CAR 10:1

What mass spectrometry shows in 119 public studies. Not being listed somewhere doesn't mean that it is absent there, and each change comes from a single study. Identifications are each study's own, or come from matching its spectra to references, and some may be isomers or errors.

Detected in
  blood plasma (Homo sapiens) | 32 studies
  blood serum (Homo sapiens) | 13 studies
  blood serum (Mus musculus) | 11 studies
  liver (Mus musculus) | 9 studies
  blood plasma (Mus musculus) | 6 studies
  blood plasma (Rattus norvegicus) | 4 studies
  left ventricle (Homo sapiens) | 3 studies
  skeletal muscle (Mus musculus) | 3 studies
  blood serum (Rattus norvegicus) | 3 studies
  skeletal muscle (Bos taurus) | 2 studies
  urine (Homo sapiens) | 2 studies
  blood (Homo sapiens) | 2 studies
  cerebrospinal fluid (Homo sapiens) | 2 studies
  brain (Mus musculus) | 2 studies
  soleus muscle (Mus musculus) | 2 studies
  cerebral cortex (Mus musculus) | 2 studies
  heart (Mus musculus) | 2 studies
  right ventricle (Rattus norvegicus) | 2 studies
  liver (Rattus norvegicus) | 2 studies
  bulb (Allium sativum) | 1 study
  blood serum (Bos taurus) | 1 study
  larva (Danio rerio) | 1 study
  fruit (Fragaria x ananassa) | 1 study
  GSC 8-11 cells (Homo sapiens) | 1 study
  skeletal muscle (Homo sapiens) | 1 study
  muscle (Homo sapiens) | 1 study
  K562 cells (Homo sapiens) | 1 study
  blood serum (Homo sapiens with Plasmodium falciparum) | 1 study
  fibroblasts (Homo sapiens) | 1 study
  platelets (Homo sapiens) | 1 study
  jejunum lumen (Homo sapiens) | 1 study
  liver (Homo sapiens) | 1 study
  induced pluripotent stem cells (Homo sapiens) | 1 study
  pluripotent stem cells (Homo sapiens) | 1 study
  definitive endoderm (Homo sapiens) | 1 study
  anterior foregut endoderm (Homo sapiens) | 1 study
  lung progenitor cells (Homo sapiens) | 1 study
  feces (Homo sapiens) | 1 study
  MDA-MB-453 cells (Homo sapiens) | 1 study
  red blood cells (Homo sapiens) | 1 study
  leaf (Lactuca sativa) | 1 study
  fruit (Malus domestica) | 1 study
  CD8 T cells (Mus musculus) | 1 study
  quadriceps muscle (Mus musculus) | 1 study
  bone marrow (Mus musculus) | 1 study
  epididymal adipose tissue (Mus musculus) | 1 study
  soft tissue sarcoma (Mus musculus) | 1 study
  basal ganglia (Mus musculus) | 1 study
  cerebellum (Mus musculus) | 1 study
  hippocampus (Mus musculus) | 1 study
  hypothalamus (Mus musculus) | 1 study
  medulla (Mus musculus) | 1 study
  midbrain (Mus musculus) | 1 study
  olfactory bulb (Mus musculus) | 1 study
  pons (Mus musculus) | 1 study
  thalamus (Mus musculus) | 1 study
  blood plasma (Mus musculus with Plasmodium chabaudi) | 1 study
  red blood cells (Mus musculus) | 1 study
  kidney (Mus musculus) | 1 study
  duodenum (Mus musculus) | 1 study
  cecum (Mus musculus with Escherichia coli) | 1 study
  small intestine (Mus musculus) | 1 study
  cecal contents (Mus musculus) | 1 study
  CAR-T cells (Mus musculus) | 1 study
  bone marrow-derived macrophages (Mus musculus) | 1 study
  spleen (Mus musculus) | 1 study
  bronchoalveolar lavage fluid (Mus musculus) | 1 study
  extensor digitorum longus muscle (Mus musculus) | 1 study
  leaf (Ocimum basilicum) | 1 study
  blood serum (Oncorhynchus mykiss) | 1 study
  intestine (Rattus norvegicus) | 1 study
  hippocampus (Rattus norvegicus) | 1 study
  gastrocnemius muscle (Rattus norvegicus) | 1 study
  heart (Rattus norvegicus) | 1 study
  kidney (Rattus norvegicus) | 1 study
  lung (Rattus norvegicus) | 1 study
  brown adipose tissue (Rattus norvegicus) | 1 study
  white adipose tissue (Rattus norvegicus) | 1 study
  fruit (Solanum lycopersicum) | 1 study
  feces (microbial community with Homo sapiens) | 1 study

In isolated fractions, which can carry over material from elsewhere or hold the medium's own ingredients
  egg, lipid extract (Apis mellifera) | 1 study
  endometrial mesenchymal stem cells, culture medium (Homo sapiens) | 1 study

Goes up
  immediately after 90-minute run vs before run — plasma of young adult volunteers — 2.5x (n=19)
  ozone vs air exposure, both on normal drinking water — serum of adult male C57BL/6J mice — 2.2x (n=8)
  immediately after race walk vs before race walk — serum of male student race-walking athletes — 1.8x (n=19)
  low-fiber purified diet vs chow, both with anti-PD-1 — serum of female C57BL/6J mice bearing subcutaneous tumors — 1.6x (n=8)
  high-fat diet vs normal diet — bone marrow of adult male C57BL/6J mice — 2x (n=3)
  amoxicillin vs vehicle — luminal contents of the cecum of C57BL/6 mice — 41x (n=6)
  amoxicillin vs vehicle — luminal contents of the colon of C57BL/6 mice — 32x (n=5)
  grain-based chow vs low-fiber purified diet, both with anti-PD-1 — feces of female C57BL/6J mice bearing subcutaneous tumors — 3x (n=6)
  high-cellulose purified diet vs low-fiber purified diet, both with anti-PD-1 — feces of female C57BL/6J mice bearing subcutaneous tumors — 2.3x (n=6)
  glycerol trioleate gavage vs water gavage, both after sham surgery — intestine of rats after sham surgery — 1.9x (n=8)
  SC144 vs vehicle, both in monocrotaline rats — right ventricular free wall of adult male rats — 2.2x (n=10)
  treated diabetic vs untreated diabetic — soleus muscle of mice — 2.1x (n=5)
  amoxicillin vs vehicle — luminal contents of the stomach of C57BL/6 mice — 8.9x (n=6)

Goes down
  fulvestrant plus enzalutamide at cycle 4 day 1 vs baseline — lithium-heparin plasma of women with ER+/HER2- primary breast cancer — 1.6x (n=30)
  Crohn disease vs non-IBD controls — serum of adult people — 2x (n=20)
  age 24 months vs birth — feces of infants and young children — 27x (n=40)
  5 days low serum vs standard culture, patient fibroblasts — cultured human fibroblasts from patients — 14x (n=7)
  5 days low serum vs standard culture, control fibroblasts — cultured human fibroblasts from patients — 20x (n=7)
  CID661578 (10 µM, 24 h) vs DMSO — whole 5 dpf zebrafish larvae (pools of 10) — 1.9x (n=6)
  7 Gy irradiation vs not irradiated, after saline infusion — red blood cells of mice — 4.4x (n=4)
  8 Gy irradiation vs not irradiated, after saline infusion — red blood cells of mice — 3.7x (n=4)
  9 Gy irradiation vs not irradiated, after saline infusion — red blood cells of mice — 5.2x (n=4)
  10 Gy irradiation vs not irradiated, after saline infusion — red blood cells of mice — 5.5x (n=4); this study has 6 more such comparisons
  high vs low adipose fatty acid release rate — skeletal muscle biopsies from obese adults — 2.6x (n=8)
  pasture-finished vs grain-finished — cooked pectoralis profundus muscle of Black Angus cattle — 5.8x (n=18)
  HbbTh3/+ beta-thalassemia model vs wild type — spleen of aged C57BL/6 mice — 2.7x (n=9)